Title: Polar metabolites and amines in blood plasma of adult wild-type C57BL/6N mice by HILIC LC-MS (positive mode)

Plasma from adult male and female wild-type C57BL/6N control mice in a knockout phenotyping programme was analysed for polar compounds. Hydrophilic interaction chromatography with positive-mode electrospray mass spectrometry captures amino acids, acylcarnitines, choline derivatives and other small nitrogen-containing metabolites.

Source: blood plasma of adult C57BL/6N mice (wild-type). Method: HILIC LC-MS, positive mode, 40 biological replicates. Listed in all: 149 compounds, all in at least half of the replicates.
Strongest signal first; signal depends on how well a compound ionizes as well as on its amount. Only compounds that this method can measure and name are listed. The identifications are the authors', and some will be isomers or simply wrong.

name	detected_in
Valine or Betaine or 5-Aminovaleric acid	40/40
CAR 2:0	40/40
3-Guanidinopropionic acid or Creatine	40/40
Choline	40/40
Arginine	40/40
Carnitine	40/40
Leucine	40/40
Creatinine	40/40
Lysine	40/40
Tryptophan	40/40
Glycerophosphocholine	40/40
Stachydrine	40/40
Glutamine	40/40
Nicotinamide	40/40
Isoleucine	40/40
Phenylalanine	40/40
Alanine	40/40
Methionine	40/40
TMAO	40/40
CAR 4:0	40/40
Proline	40/40
CAR 3:0	40/40
N-Methyllysine	40/40
N6,N6,N6-Trimethyllysine	40/40
5-Hydroxytryptophol	40/40
NG,NG-Dimethylarginine or Dimethylarginine	40/40
Histidine	40/40
Ornithine	40/40
Pantothenic acid	40/40
Threonine	40/40
Citrulline	40/40
1-Methylnicotinamide	40/40
4-Guanidinobutyric acid	40/40
Histamine	40/40
N-Methylproline	40/40
Serine	40/40
Taurine	40/40
Isovalerylcarnitine	40/40
Oxindole	40/40
CAR 4:0;OH	40/40
CAR 5:0;OH	40/40
N8-Acetylspermidine	40/40
N-Methylhistidine	40/40
Glutamic acid	40/40
3-Hydroxyproline	40/40
1-Methyladenosine	40/40
GABA	40/40
Asparagine	40/40
N-Acetylornithine	40/40
N-Acetyltryptophan	40/40
Putrescine	40/40
N-alpha-Acetylarginine	40/40
5'-Methylthioadenosine	40/40
Homoarginine	40/40
CAR 6:0	40/40
N-Monomethylarginine	40/40
Glu-Gln	40/40
Gluconolactone	40/40
Tyrosine	40/40
N-alpha-Methyllysine	40/40
Tryptamine	40/40
Spermidine	40/40
3-Ureidopropionic acid	40/40
Leu-Pro	40/40
N-alpha-Acetyllysine or Glycyl-leucine	40/40
Adenine	40/40
Galactosamine	40/40
Methionine sulfoxide	40/40
gamma-Glutamylleucine	40/40
1-Methylhistidine	40/40
Pipecolic acid	40/40
Anserine	40/40
4-Acetamidobutyric acid	40/40
Phenylacetylglutamine	40/40
Lys-Val	40/40
2-Methylglutamic acid	40/40
Leu-Ala	40/40
N-Acetylphenylalanine	40/40
Cytosine	40/40
gamma-Glutamylmethionine	40/40
Cysteine S-sulfate	40/40
Glu-Phe	40/40
Pro-Hyp	40/40
Glu-Lys	40/40
N-Acetylmethionine	40/40
Nicotinamide riboside	40/40
Corticosterone	40/40
Pyridoxal	40/40
CAR 18:2	40/40
1-Methylguanosine	40/40
Kynurenine	40/40
Androstanediol	40/40
4-Pyridoxic acid	40/40
Biliverdin	40/40
N-Acetylglucosamine	40/40
Glu-Arg	40/40
N-Methylleucine	40/40
Homocitrulline	40/40
Glu-Thr	40/40
Ser-Glu	40/40
Cysteine-glutathione disulfide	40/40
5-Methylcytosine	40/40
Inosine	35/40
Hypoxanthine	40/40
Arginyl-glycine	40/40
Chenodeoxycholic acid	32/40
CAR 12:0	40/40
Arginyl-alanine	40/40
Glycyl-proline	40/40
Agmatine	40/40
N-Acetylalanine	40/40
Guanosine	29/40
4-Hydroxynonenal	40/40
Alanyl-isoleucine	36/40
CAR 18:0	40/40
Thr-Ala	40/40
Cystathionine	40/40
N-Formylmethionine	38/40
Aspartic acid	40/40
Pro-Gln	40/40
N-Acetylserotonin	36/40
N-Acetylcytidine	40/40
Taurocholic acid	39/40
Leu-Arg	40/40
N2,N2-Dimethylguanosine	39/40
Pyridoxamine	40/40
Biotin	37/40
Glutathione	39/40
N-Methyltyrosine	40/40
6-Methyladenosine	39/40
Cortisone	33/40
Ala-Ala	40/40
Ala-Gln	40/40
N-Acetylcarnosine	37/40
Cholic acid	33/40
S-Adenosylhomocysteine	34/40
Cortisol	26/40
Retinoic acid	32/40
Ser-Tyr	40/40
O-Acetylhomoserine	38/40
Deoxyguanosine	35/40
Gly-Val	39/40
Adenosine	34/40
Lysyl-Glycine	40/40
Indole-3-acetic acid	20/40
3-Hydroxyphenylacetic acid	27/40
Arginyl-proline	24/40
N-Acetylglutamine	24/40
Arg-Ser	24/40

The strongest signal cannot be assigned to a single compound, since valine, betaine and 5-aminovaleric acid share the same mass and were not resolved. Acetylcarnitine, creatine (not distinguished from 3-guanidinopropionic acid), choline and free carnitine rank near the top; carnitines carry fatty acids, and circulating creatine supplies the energy buffer of muscle and other tissues. Trimethylamine N-oxide and stachydrine are partly of dietary or gut microbial origin.